== SMARCD3 (SWIB domain-containing protein) in Gallus gallus ==

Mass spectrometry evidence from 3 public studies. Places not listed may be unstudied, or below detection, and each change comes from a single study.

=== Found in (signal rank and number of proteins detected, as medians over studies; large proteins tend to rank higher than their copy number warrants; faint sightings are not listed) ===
  brain | #3500 of 6300 (1 study)
  chondrogenic micromass culture | #3800 of 5900 (1 study)

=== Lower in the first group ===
  day 6 vs day 1 of chondrogenic culture, in chondrogenic micromass cultures from chicken embryonic limb bud chondroprogenitor cells: 2.7x (n=3)

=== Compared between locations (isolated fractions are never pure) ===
  migrasomes (trypsin) vs cell body, in Gallus gallus embryo cells: 1.4x higher (n=2)